**Nol8 – Nucleolar protein 8, Rattus norvegicus**

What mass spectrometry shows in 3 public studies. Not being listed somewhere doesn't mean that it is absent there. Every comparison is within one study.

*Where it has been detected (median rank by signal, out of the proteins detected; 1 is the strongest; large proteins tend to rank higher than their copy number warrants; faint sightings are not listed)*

- INS-1E cells	no. 2800 of 10000 (1 study)
- spermatocytes	no. 2200 of 4300 (1 study)
- R28 cells	no. 2200 of 4200 (1 study)

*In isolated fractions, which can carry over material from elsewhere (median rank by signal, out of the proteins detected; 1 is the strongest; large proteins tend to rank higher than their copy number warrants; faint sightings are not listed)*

- INS-1E cells, nucleus	no. 450 of 9300 (1 study)

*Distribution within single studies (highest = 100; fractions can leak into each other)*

- fractions of INS-1E cells: nucleus 100, whole 6, membranes 4

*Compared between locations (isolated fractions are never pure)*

- membrane fraction vs total lysate [Rattus norvegicus INS-1E cells]: 1.7-fold lower (n=3)
- nucleus vs total lysate [Rattus norvegicus INS-1E cells]: 15-fold higher (n=3)